APZ42_018669 (Putative ADP-ribosylation factor-binding protein GGA1), Daphnia magna [A0A0P5NLR4]

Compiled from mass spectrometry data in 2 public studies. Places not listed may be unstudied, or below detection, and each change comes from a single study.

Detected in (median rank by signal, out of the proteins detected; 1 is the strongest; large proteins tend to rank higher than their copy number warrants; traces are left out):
- gut — rank 1000 of 5000 (1 study)
- whole body — rank 1100 of 4400 (1 study)
- whole organism — rank 1400 of 2300 (1 study)